== Vamp7 Vesicle-associated membrane protein 7 in Drosophila melanogaster [Q7JYX5] ==

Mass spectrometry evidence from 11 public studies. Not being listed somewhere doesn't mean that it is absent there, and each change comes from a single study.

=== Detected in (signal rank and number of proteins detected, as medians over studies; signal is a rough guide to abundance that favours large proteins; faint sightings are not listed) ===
- prepupa | rank 1600 of 6900 (1 study)
- midgut | rank 1100 of 1900 (2 studies, 960 to 1200)
- S2R+ cells | rank 2000 of 4200 (1 study)
- larva | rank 2400 of 5100 (2 studies, 2000 to 2800)
- head | rank 2600 of 5300 (3 studies, 2100 to 2700)

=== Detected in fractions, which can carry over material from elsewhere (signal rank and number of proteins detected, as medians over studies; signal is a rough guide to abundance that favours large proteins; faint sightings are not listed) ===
- S2 cells, lipid droplets | rank 1100 of 4100 (1 study)
- L2-4 cells, soluble nuclear extract | rank 1100 of 3800 (1 study)
- L2-4 cells, membranes | rank 1200 of 3900 (1 study)

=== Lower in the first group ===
- Fl(2)d knockdown vs lacZ control knockdown — Drosophila S2R+ cells — 1.9x (n=4)

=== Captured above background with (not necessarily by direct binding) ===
- active TurboID-Rab2 Q65L vs inactive TurboID-Rab2 S20N — streptavidin pull-downs of biotinylated proteins from flies with pan-neuronal expression of TurboID-Rab2 — quantified only in Rab2 Q65L active (n=4)